At1g23440, (thale cress) hypothetical protein in Arabidopsis thaliana

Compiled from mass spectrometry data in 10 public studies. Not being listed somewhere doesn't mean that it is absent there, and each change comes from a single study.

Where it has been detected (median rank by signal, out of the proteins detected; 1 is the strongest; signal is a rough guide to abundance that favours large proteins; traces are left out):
root — no. 1600 of 6600 (3 studies, 1600 to 2700)
dry seed — no. 1700 of 2800 (1 study)
shoot — no. 2400 of 5000 (2 studies, 2400 to 2500)
whole plant — no. 2300 of 4300 (2 studies)
seedling — no. 2600 of 5600 (4 studies, 810 to 2900)

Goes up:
nitrogen starvation vs control with nitrogen [Arabidopsis thaliana Col-0 plants]: 1.9x (n=4)
carbon starvation vs control with carbon, in atg5 knockout [Arabidopsis thaliana plants]: 1.7x (n=4)
nitrogen starvation vs control with nitrogen, in atg5 knockout [Arabidopsis thaliana plants]: 3.1x (n=4)
carbon starvation vs control with carbon, in atg7 knockout [Arabidopsis thaliana plants]: 1.7x (n=4); this study has 3 more such comparisons

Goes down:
10 mM KNO3 vs 1 mM KNO3, in anac mutant [roots of 11-day-old Arabidopsis thaliana seedlings]: 1.8x (n=3)
48 h white light vs 0 h (etiolated) [whole seedlings of Arabidopsis thaliana Col-0 grown 3 days in the dark]: 2x (n=3)
72 h white light vs 0 h (etiolated) [whole seedlings of Arabidopsis thaliana Col-0 grown 3 days in the dark]: 2x (n=3)
96 h white light vs 0 h (etiolated) [whole seedlings of Arabidopsis thaliana Col-0 grown 3 days in the dark]: 2.3x (n=3)